**Small-molecule profile of pig jejunum after saline infusion**

Pigs fitted with a vascular catheter received a saline infusion as controls in a sepsis model. Jejunum was harvested 18 hours later, flash frozen and analysed by untargeted gas chromatography–mass spectrometry after methoximation and trimethylsilyl derivatization, which detects small polar metabolites such as sugars, organic acids, amino acids and sterols.

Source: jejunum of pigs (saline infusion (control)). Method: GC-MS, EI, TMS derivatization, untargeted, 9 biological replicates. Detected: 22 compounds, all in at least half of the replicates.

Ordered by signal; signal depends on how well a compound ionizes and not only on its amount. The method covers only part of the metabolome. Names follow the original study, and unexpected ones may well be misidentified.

| Metabolite | Seen in |
| --- | --- |
| myo-Inositol | 9/9 |
| Lactic acid | 9/9 |
| Glycine | 9/9 |
| Ethanolamine | 9/9 |
| Glycerol 1-phosphate | 9/9 |
| Histamine | 9/9 |
| Uracil | 9/9 |
| Campesterol | 9/9 |
| Heptadecanoic acid or Octadecanol | 9/9 |
| myo-Inositol 2-phosphate | 9/9 |
| Spermine | 9/9 |
| Pentadecanoic acid or 1-Hexadecanol | 9/9 |
| beta-Sitosterol | 8/9 |
| Dihydrouracil | 8/9 |
| Dipicolinic acid | 8/9 |
| N-Acetylaspartic acid | 9/9 |
| 6-Hydroxynicotinic acid | 8/9 |
| Deoxyhexose | 7/9 |
| Inosinic acid | 7/9 |
| MG 14:0 | 7/9 |
| Arginine | 9/9 |
| MG 18:1 | 6/9 |

myo-Inositol, lactic acid and glycine give the strongest signals. The plant sterols campesterol and beta-sitosterol most likely come from the diet. Only a limited set of annotated metabolites is covered here, so glucose and most amino acids are not detected in this list.